**Replication termination factor 2 (RTF2), Homo sapiens (entries 1 to 285 of 571)**

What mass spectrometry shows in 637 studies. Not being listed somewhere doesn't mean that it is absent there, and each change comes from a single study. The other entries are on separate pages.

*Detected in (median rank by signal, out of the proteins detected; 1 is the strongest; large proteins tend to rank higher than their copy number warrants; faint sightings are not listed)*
  vertebra bone marrow  #210 of 5400 (1 study)
  pelvis bone marrow  #210 of 5500 (1 study)
  1BR3-hTERT cells  #1000 of 7400 (1 study)
  mammary epithelial and breast cancer cell lines  #960 of 4300 (1 study)
  HaCaT cells (Homo sapiens with Human alphaherpesvirus 1)  #1200 of 5800 (1 study)
  HFFF-TERT fibroblasts (Homo sapiens with human cytomegalovirus)  #1400 of 7300 (1 study)
  SCC61 cells  #1000 of 3300 (1 study)
  MOLT-4 cells  #1300 of 5600 (2 studies, 1100 to 1600)
  OVCAR-8 cells  #1400 of 6600 (1 study)
  BLM cells  #1500 of 7700 (1 study)
  NALM-6 cells  #1600 of 8100 (1 study)
  Ramos cells  #1400 of 5500 (4 studies, 670 to 3200)
  foreskin fibroblasts  #1600 of 7200 (1 study)
  telencephalic organoids  #1400 of 5900 (1 study)
  cancer cell lines  #1600 of 6900 (2 studies, 1500 to 1600)
  OCI cells  #1000 of 2900 (1 study)
  embryoid bodies  #1700 of 7200 (1 study)
  SW480 and SW620 cells  #1200 of 3700 (1 study)
  KMS-34 cells  #1400 of 4700 (1 study)
  mammary xenograft tumor (Homo sapiens with Mus musculus)  #1800 of 8100 (1 study)
  MCF7 and T47D cells  #1800 of 7400 (1 study)
  Flp-In 293 cells  #1900 of 7700 (1 study)
  SK-BR-3 cells  #1600 of 5600 (3 studies, 1400 to 1700)
  SK-MEL-147 cells  #1900 of 8000 (1 study)
  lymphoma cell lines  #2000 of 9100 (1 study)
  OPM-2 cells  #2000 of 8100 (1 study)
  HUVEC-CS cells  #1700 of 5900 (1 study)
  SCaBER cells  #1600 of 5400 (1 study)
  HMy2.C1R cells  #1900 of 7700 (1 study)
  143B cells  #1500 of 4500 (1 study)
  JJN-3 cells  #2000 of 8400 (1 study)
  EGI-1 cells  #1700 of 5800 (1 study)
  hematopoietic stem cells  #1300 of 3500 (1 study)
  GSC456 glioblastoma stem cells  #1900 of 7000 (1 study)
  PL-21 cells  #1700 of 5700 (1 study)
  skin-derived mast cells  #1500 of 4100 (1 study)
  SK-MEL-28 cells  #2400 of 11000 (1 study)
  RPMI-8226 cells  #1900 of 6200 (2 studies, 1700 to 2100)
  B cells  #1700 of 4900 (2 studies, 1600 to 1800)
  SNU-C5 cells (Homo sapiens with Escherichia coli)  #2300 of 9100 (1 study)
  SIG-M5 cells  #1800 of 5800 (1 study)
  luminal progenitor cells  #1800 of 5800 (1 study)
  A549-ACE2 cells (Homo sapiens with Severe acute respiratory syndrome-related coronavirus)  #1800 of 5700 (1 study)
  KM12 cells  #1800 of 5500 (2 studies, 1400 to 2200)
  mesenchymal stem cells  #2000 of 6900 (2 studies, 1900 to 2100)
  SW1990 cells  #2100 of 7000 (1 study)
  SNU-C5 cells  #2200 of 8000 (1 study)
  KM12L4a cells  #1900 of 5600 (1 study)
  HFFF-TERT fibroblasts  #2100 of 6900 (2 studies, 2000 to 2100)
  CCRF-CEM cells  #1500 of 3600 (1 study)
  B-ALL cells  #1100 of 1800 (1 study)
  P12-ICHIKAWA cells  #1500 of 3300 (1 study)
  U2OS cells  #2100 of 6700 (12 studies, middle half 1800 to 2700)
  BT-474 cells  #2000 of 5800 (4 studies, 1300 to 3100)
  BT-20 cells  #2300 of 8100 (1 study)
  293T cells (Homo sapiens with Severe acute respiratory syndrome coronavirus 2)  #2200 of 7600 (1 study)
  MD55A3 cells  #2300 of 7700 (1 study)
  SQ20B cells  #1500 of 3200 (1 study)
  NB4 cells  #2000 of 6000 (1 study)
  SEM cells  #2400 of 8100 (1 study)
  mesangial cells  #2200 of 6800 (1 study)
  HT-29 cells  #2200 of 7100 (6 studies, 770 to 3500)
  K029A cells  #2100 of 6600 (1 study)
  MDA-MB-231-LM2 cells  #2000 of 5600 (1 study)
  293T cells  #2300 of 7600 (1 study)
  U1 cells (Homo sapiens with Human immunodeficiency virus 1)  #2100 of 6400 (1 study)
  VL-17A cells  #2100 of 6100 (1 study)
  HFFF-TERT fibroblasts (Homo sapiens with Vaccinia virus)  #2200 of 6900 (2 studies, 2100 to 2400)
  MM.1S cells  #2100 of 6400 (6 studies, 1800 to 3100)
  Flp-In T-REx 293 cells  #2500 of 8300 (1 study)
  AC16 cells (Homo sapiens with Severe acute respiratory syndrome coronavirus 2)  #1800 of 4400 (1 study)
  NCI-H1975 cells  #2400 of 7900 (1 study)
  KARPAS-45 cells  #1600 of 3400 (1 study)
  OCI-Ly1 cells  #2500 of 7900 (1 study)
  MCF-7 cells  #2000 of 5400 (24 studies, middle half 1600 to 2400)
  TIG-3 cells  #2300 of 6700 (1 study)
  ERα-CALUX cells  #1900 of 4700 (1 study)
  UT-7 cells  #2200 of 5900 (1 study)
  RC-K8 cells  #2500 of 7800 (1 study)
  MFM223 and MDA-MB-231 cells  #2400 of 6900 (1 study)
  colorectal cancer organoids  #2300 of 6300 (2 studies, 1500 to 3000)
  LP-1 cells  #2600 of 8100 (1 study)
  HSB-2 cells  #1600 of 3300 (1 study)
  T47D cells  #2200 of 5900 (3 studies, 2200 to 2900)
  double-positive cells  #2200 of 5800 (1 study)
  U937 cells  #2100 of 5400 (6 studies, 1600 to 2500)
  HL-60 cells  #2100 of 5500 (4 studies, 1200 to 2800)
  OECM-1 cells  #2400 of 6700 (1 study)
  neural progenitor cells  #2500 of 7300 (3 studies, 2200 to 4500)
  MEL202 R625G-DEG cells  #2600 of 7900 (1 study)
  NCI-H929 cells  #2700 of 8500 (1 study)
  neurons  #2200 of 5800 (1 study)
  ALL-SIL cells  #1700 of 3300 (1 study)
  JSQ-3 cells  #1700 of 3300 (1 study)
  THP-1 cells  #2300 of 6100 (9 studies, middle half 1900 to 2500)
  A375 cells  #2300 of 6100 (11 studies, middle half 1700 to 3000)
  PLB-985 cells  #2300 of 5900 (1 study)
  Ishikawa cells  #2400 of 6800 (1 study)
  Caco-2 cells (Homo sapiens with Severe acute respiratory syndrome coronavirus 2)  #2100 of 5100 (4 studies, 1700 to 2900)
  MDA-MB-231 cells  #2100 of 5200 (22 studies, middle half 1900 to 2500)
  ML-2 cells  #2300 of 5800 (1 study)
  CD34+ hematopoietic stem/progenitor cells  #2500 of 7000 (1 study)
  iPSC-derived neuronal cells  #2600 of 7600 (1 study)
  BeWo b30 cells  #1900 of 4000 (1 study)
  pancreatic neuroendocrine neoplasm  #2500 of 7000 (1 study)
  colon cancer cells  #2300 of 6100 (1 study)
  Mono-Mac-6 cells  #2300 of 6000 (1 study)
  ECRF24 cells  #1700 of 3300 (1 study)
  Jurkat cells  #2300 of 5900 (18 studies, middle half 1800 to 2800)
  NCI-H23 cells  #2300 of 6100 (2 studies, 2000 to 2700)
  hTERT RPE-1 cells  #2500 of 7100 (3 studies, 1500 to 3300)
  MOLT-16 cells  #1700 of 3400 (1 study)
  A431 cells  #2700 of 7900 (3 studies, 2600 to 4500)
  PC-3 cells  #2600 of 7500 (5 studies, 2100 to 3300)
  SW620 cells  #2500 of 6700 (4 studies, 1500 to 2600)
  Huh7 cells (Homo sapiens with Severe acute respiratory syndrome coronavirus 2)  #2600 of 7600 (1 study)
  Caco-2 cells  #2200 of 5200 (5 studies, 1800 to 3900)
  A375R cells  #2300 of 5600 (1 study)
  low-density neutrophils  #1700 of 3200 (1 study)
  JeKo-1 cells  #2300 of 5500 (1 study)
  EOL-1 cells  #2300 of 5900 (1 study)
  SW480 cells  #2500 of 6700 (8 studies, middle half 2200 to 2700)
  OCI-AML2 cells  #2000 of 4400 (2 studies, 1600 to 2500)
  HCA2 fibroblasts  #1400 of 2000 (1 study)
  Kasumi-1 cells  #2100 of 4500 (3 studies, 1700 to 2700)
  SNU-387 cells  #2500 of 6300 (2 studies, 1600 to 3300)
  melanoma cells  #2700 of 7400 (1 study)
  NCI-H1568 cells  #2600 of 7200 (1 study)
  MM6 cells  #2400 of 5900 (1 study)
  451Lu cells  #1900 of 4000 (1 study)
  NCI-H1650 cells  #1800 of 3300 (1 study)
  BxPC-3 cells  #1800 of 3400 (2 studies)
  Caki-1 cells  #1800 of 3400 (1 study)
  hTERT-BJ-5ta fibroblasts  #1500 of 2300 (1 study)
  keratinocytes  #2000 of 4300 (1 study)
  HT-1080 cells  #2500 of 6600 (4 studies, 2000 to 3300)
  HPB-ALL cells  #1800 of 3200 (1 study)
  SUP-T1 cells  #1800 of 3100 (1 study)
  adrenal gland  #2500 of 6300 (1 study)
  KBM-7 cells  #2700 of 7500 (1 study)
  differentiated neural progenitor cells  #2400 of 5900 (1 study)
  RKO cells  #2200 of 4700 (8 studies, middle half 1600 to 2400)
  C-28/I2 cells  #2000 of 3800 (1 study)
  3D bone model  #1800 of 3300 (1 study)
  AMO-1 cells  #2300 of 5300 (1 study)
  Caki-2 cells  #1800 of 3300 (1 study)
  ovarian clear cell carcinoma cells  #2500 of 6100 (1 study)
  CD4+ T cells  #2800 of 7700 (3 studies, 1900 to 5100)
  ME-1 cells  #2500 of 5800 (1 study)
  SK-MEL-2 cells  #2600 of 6600 (1 study)
  MelJuSo cells  #2700 of 6700 (1 study)
  SNU-423 cells  #2600 of 6600 (1 study)
  Huh7 cells (Homo sapiens with SARS coronavirus)  #2600 of 6500 (1 study)
  leukemic stem/progenitor cells  #2900 of 7800 (1 study)
  LX-2 cells  #2800 of 7300 (2 studies, 2100 to 3500)
  HaCaT cells  #2800 of 7100 (4 studies, 1100 to 3900)
  LM3 cells  #2400 of 5300 (1 study)
  SD-1 cells  #2500 of 5700 (1 study)
  activated CD4+ T cells  #1900 of 3400 (1 study)
  iPSC-derived cardiomyocytes  #3100 of 8600 (2 studies, 2100 to 4000)
  AC16 cells  #2700 of 6500 (2 studies, 2400 to 2900)
  SW1463 cells  #3100 of 8600 (1 study)
  tumor  #2600 of 6200 (1 study)
  MIA PaCa-2 cells  #2600 of 6100 (7 studies, 2000 to 4000)
  PEER cells  #1900 of 3400 (1 study)
  LS174T cells  #2300 of 4700 (2 studies, 1900 to 2700)
  RS4;11 cells  #2500 of 5800 (1 study)
  HFFF-TERT fibroblasts (Homo sapiens with Human betaherpesvirus 5)  #2800 of 7000 (2 studies, 2300 to 3300)
  EBC-1 cells  #2800 of 7100 (1 study)
  OCI-AML5 cells  #2600 of 5900 (1 study)
  NCI-H660 cells  #3300 of 9500 (1 study)
  MAST109 cells  #3200 of 8700 (1 study)
  mobilized peripheral blood CD34+ cells  #3100 of 8300 (1 study)
  NLF cells  #2000 of 3600 (1 study)
  MOLM-13 cells  #3000 of 7600 (2 studies, 2800 to 3100)
  bladder cancer cell lines  #2400 of 4900 (1 study)
  MDA-MB-468 cells  #2700 of 6200 (4 studies, 2600 to 3600)
  dermal microvascular endothelial cells  #2800 of 6700 (2 studies, 2600 to 3000)
  cultured breast cell line  #2900 of 6900 (1 study)
  induced regulatory T cells  #2000 of 3500 (1 study)
  T cells  #2400 of 4800 (4 studies, 1800 to 3400)
  NCI-H292 cells  #2700 of 6000 (1 study)
  pancreatic cancer cells  #2900 of 7000 (2 studies, 2700 to 3200)
  BT-549 cells  #2900 of 7000 (3 studies, 2500 to 3200)
  H460 cells  #1900 of 3000 (1 study)
  WM239A cells  #3000 of 7200 (1 study)
  pericytes (Homo sapiens with Human immunodeficiency virus 1 with Severe acute respiratory syndrome coronavirus 2)  #2800 of 6500 (1 study)
  HBEC3-KT cells  #2400 of 4600 (1 study)
  AsPC-1 cells  #2600 of 5300 (2 studies)
  WPMY-1 cells  #2000 of 3100 (1 study)
  A549 cells  #3000 of 7100 (20 studies, middle half 2500 to 3700)
  HPAC cells  #2800 of 6100 (1 study)
  fibroblasts (Homo sapiens with human cytomegalovirus)  #2900 of 6600 (1 study)
  MV4-11 cells  #2800 of 6300 (6 studies, 1200 to 4700)
  Hs 766T cells  #1900 of 2700 (1 study)
  pericytes (Homo sapiens with Severe acute respiratory syndrome coronavirus 2)  #2900 of 6500 (1 study)
  CD8+ CAR-T cells  #2900 of 6400 (1 study)
  PANC-1 cells  #3000 of 7200 (4 studies, 2500 to 4200)
  iPSC-derived neural cells  #3300 of 8300 (1 study)
  cultured cancer cells  #3300 of 8300 (1 study)
  ACHN cells  #2100 of 3400 (1 study)
  embryonic stem cells  #3400 of 9000 (3 studies, 1800 to 3800)
  T-REx-293 cells  #3000 of 7100 (2 studies, 2500 to 3600)
  A431/CCKBR cells  #2100 of 3500 (1 study)
  HLE-B3 cells  #2500 of 4600 (1 study)
  neuroblastoma cells  #2200 of 3800 (1 study)
  KM12C cells  #3000 of 6800 (1 study)
  SKOV3-IP1 cells  #2900 of 6300 (1 study)
  A549 cells (Homo sapiens with Human adenovirus C serotype 5)  #2700 of 5600 (1 study)
  DLD-1 cells  #2400 of 4200 (8 studies, middle half 1700 to 3000)
  HAP1 cells  #3100 of 7100 (8 studies, middle half 1900 to 3900)
  VCaP cells  #2900 of 6300 (2 studies, 2700 to 3100)
  A549-ACE2 cells  #2800 of 5700 (3 studies, 1800 to 2800)
  LOUCY cells  #2200 of 3600 (1 study)
  NCI-H838 cells  #2100 of 3100 (1 study)
  SET-2 cells  #2800 of 5900 (1 study)
  A549-hACE2 cells  #3000 of 6700 (1 study)
  GAMG cells  #3100 of 7000 (2 studies, 2800 to 3300)
  EA.hy926 cells  #3300 of 7900 (2 studies, 3200 to 3300)
  KG-1 cells  #2900 of 6000 (1 study)
  MO3.13 cells  #2100 of 3100 (1 study)
  SKM-1 cells  #2900 of 6000 (1 study)
  hESC-derived organoids  #3200 of 7200 (1 study)
  BJ-5ta cells  #3000 of 6400 (1 study)
  HepG2 cells  #3200 of 7200 (15 studies, middle half 2700 to 3800)
  A549 cells (Homo sapiens with Severe acute respiratory syndrome coronavirus 2)  #2500 of 4500 (3 studies, 2100 to 3800)
  SH-SY5Y cells  #3400 of 8400 (9 studies, middle half 3000 to 3700)
  PNT1A cells  #2700 of 5300 (1 study)
  A549-hACE2 cells (Homo sapiens with Severe acute respiratory syndrome coronavirus 2)  #3100 of 6700 (1 study)
  peripheral blood mononuclear cells  #3000 of 6300 (3 studies, 2400 to 3000)
  neutrophils  #2100 of 3200 (3 studies, 1900 to 2700)
  OMM2.3 cells  #2200 of 3300 (1 study)
  A673 cells  #2900 of 5900 (2 studies, 2400 to 3500)
  Huh7 cells (Homo sapiens with MERS coronavirus)  #3100 of 6900 (1 study)
  ARPE-19 cells  #3500 of 8300 (1 study)
  OCI-AML3 cells  #2500 of 4500 (2 studies, 1900 to 3200)
  CuFi-5 cells  #2300 of 3700 (1 study)
  pericytes  #3100 of 6500 (1 study)
  gastric cancer cell lines  #3300 of 7500 (1 study)
  IMR-90 cells  #3300 of 7500 (1 study)
  OV81.2 cells  #3200 of 7200 (1 study)
  MEG-01 cells  #3300 of 7300 (2 studies, 2400 to 4200)
  KG-1a cells  #3000 of 6000 (1 study)
  fibroblasts (Homo sapiens with Murine respirovirus)  #3300 of 7300 (1 study)
  SW48 cells  #2200 of 3400 (1 study)
  Calu-3 cells (Homo sapiens with Severe acute respiratory syndrome coronavirus 2)  #3300 of 7400 (3 studies, 3100 to 4300)
  AML cells  #3200 of 6600 (1 study)
  H9 embryonic stem cells  #2600 of 4600 (1 study)
  HCT116 cells  #3100 of 6100 (20 studies, middle half 2800 to 3700)
  K562 cells  #3300 of 7300 (13 studies, middle half 2800 to 3600)
  H4 neuroglioma cells  #2300 of 3500 (1 study)
  SUM159PT cells  #2900 of 5600 (3 studies, 2600 to 3800)
  HEK293 cells  #3300 of 7100 (29 studies, middle half 2500 to 4100)
  LNCaP AI cells  #3200 of 6700 (1 study)
  pancreatic cancer cell lines  #2300 of 3500 (1 study)
  skin fibroblasts  #3200 of 6400 (2 studies, 1700 to 4600)
  SK-N-BE(2) cells  #3200 of 6800 (2 studies, 3000 to 3500)
  A-498 cells  #2900 of 5300 (2 studies, 2100 to 3700)
  HFFF2 cells  #3200 of 6700 (1 study)
  HGEK-16 gingival keratinocytes (Homo sapiens with Aggregatibacter aphrophilus with Aggregatibacter actinomycetemcomitans)  #2300 of 3300 (1 study)
  HEK293A cells  #2600 of 4400 (1 study)
  CD4+ CAR-T cells  #2800 of 5100 (1 study)
  TEX cells  #3300 of 6800 (1 study)
  LNCaP cells  #3300 of 6700 (3 studies, 2100 to 4500)
  NCI-H2030 cells  #3000 of 5600 (2 studies, 2800 to 3200)
  Mast97 cells  #3700 of 8700 (1 study)
  pancreatic stellate cells  #2600 of 4200 (1 study)
  N/TERT keratinocytes  #2700 of 4700 (1 study)
  naive T cells  #3000 of 5400 (1 study)
  A549 cells (Homo sapiens with Influenza B virus)  #2900 of 5300 (1 study)
  monocyte-derived mature dendritic cells  #2500 of 3800 (1 study)
  KYSE-270 cells  #3700 of 8300 (1 study)
  UM-UC-3 cells  #2900 of 5200 (1 study)
  MCF10A cells  #3500 of 7400 (3 studies, 2300 to 4700)
  urothelial tumor cells  #2500 of 3700 (1 study)
  Ewing sarcoma cells  #3500 of 7300 (1 study)
  OE33 cells  #2700 of 4600 (2 studies, 2400 to 3100)
  Huh7 cells  #3500 of 7600 (7 studies, 2500 to 4900)
  brain endothelial cells  #3800 of 8500 (1 study)
  HepAD38 cells  #2700 of 4400 (1 study)
  SU.86.86 cells  #3600 of 7900 (1 study)
  DAOY cells  #3400 of 7000 (1 study)
  A549-ACE2 cells (Homo sapiens with Severe acute respiratory syndrome coronavirus 2)  #3100 of 5700 (3 studies, 1800 to 3500)
  endothelial colony forming cells  #3700 of 8300 (1 study)
  OVCAR-3 cells  #3800 of 8700 (2 studies, 3100 to 4500)